# Oryza sativa P0505A04.10-2 tryptophan synthase

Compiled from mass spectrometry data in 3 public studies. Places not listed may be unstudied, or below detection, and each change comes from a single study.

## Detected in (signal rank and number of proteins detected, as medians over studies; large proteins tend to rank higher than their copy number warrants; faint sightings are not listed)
- leaf | #1200 of 7800 (3 studies, 1100 to 4000)
- seed | #2000 of 6000 (1 study)

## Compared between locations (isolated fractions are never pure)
- seed vs leaf, in Oryza sativa: 2× lower (n=3)